# Cricetulus griseus I79_013014 – Small nuclear ribonucleoprotein E [G3HQB7]

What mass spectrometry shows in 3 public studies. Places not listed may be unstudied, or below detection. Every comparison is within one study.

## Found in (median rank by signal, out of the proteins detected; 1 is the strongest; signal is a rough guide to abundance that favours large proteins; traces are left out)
• V79 cells  #520 of 2200 (1 study)
• CHO cells  #700 of 1200 (1 study)

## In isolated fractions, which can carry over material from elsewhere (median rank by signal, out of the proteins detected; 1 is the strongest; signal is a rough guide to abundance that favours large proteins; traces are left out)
• CHO cells, subcellular fractions pooled  #730 of 4600 (1 study)